**Calcium release-activated calcium channel protein 1 (Orai1), Rattus norvegicus**

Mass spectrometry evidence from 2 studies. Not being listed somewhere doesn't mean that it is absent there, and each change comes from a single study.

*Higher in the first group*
  3 days of differentiation vs undifferentiated myoblasts — membrane-enriched fraction of rat L6 myoblast cell line differentiated into myotubes — 1.6× (n=3)
  7-day myotubes vs undifferentiated myoblasts — membrane-enriched fraction of rat L6 myoblast cell line differentiated into myotubes — 1.6× (n=3)

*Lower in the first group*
  bronchopulmonary dysplasia model with vehicle vs sham — lungs of neonatal rats — quantified only in Sham (n=6)